**AHA10 ATPase 10, plasma membrane-type, Arabidopsis thaliana**

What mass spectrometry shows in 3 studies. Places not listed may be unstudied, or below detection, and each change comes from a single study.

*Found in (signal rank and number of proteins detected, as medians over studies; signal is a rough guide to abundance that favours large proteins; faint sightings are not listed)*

* seed — rank 2500 of 7800 (1 study)

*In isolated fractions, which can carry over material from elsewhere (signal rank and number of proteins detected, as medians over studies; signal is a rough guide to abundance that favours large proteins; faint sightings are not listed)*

* leaf, membranes — rank 170 of 1500 (1 study)
* root, plasma membrane — rank 1400 of 4800 (1 study)